chmp2b (Charged multivesicular body protein 2b) in Danio rerio

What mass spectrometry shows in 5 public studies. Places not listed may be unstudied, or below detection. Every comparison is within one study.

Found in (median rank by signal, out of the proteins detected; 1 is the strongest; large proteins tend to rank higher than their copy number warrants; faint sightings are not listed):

- embryo; #1700 of 5700 (2 studies, 510 to 2900)
- ventricle; #3200 of 5000 (1 study)
- PAC2 cells; #3600 of 6400 (1 study)
- atrium; #3400 of 5300 (1 study)
- sperm; #3200 of 4700 (1 study)